Canis lupus NOP56 (NOP56 ribonucleoprotein) [E2QU53]

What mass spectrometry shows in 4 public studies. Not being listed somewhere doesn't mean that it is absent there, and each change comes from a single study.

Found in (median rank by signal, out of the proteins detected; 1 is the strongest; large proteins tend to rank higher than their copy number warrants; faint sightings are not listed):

SI-6 cells (Canis lupus familiaris with Influenza A virus) [rank 330 of 1300 (1 study)]
endothelial colony-forming cells [rank 820 of 7200 (1 study)]
MDCK cells (Canis lupus familiaris with Influenza A virus) [rank 380 of 1300 (1 study)]
mammary tumor [rank 940 of 2000 (1 study)]

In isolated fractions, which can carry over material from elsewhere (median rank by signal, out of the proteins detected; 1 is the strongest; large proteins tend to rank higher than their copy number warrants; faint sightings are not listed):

dog uterine stromal cells, extracellular vesicles [rank 360 of 2200 (1 study)]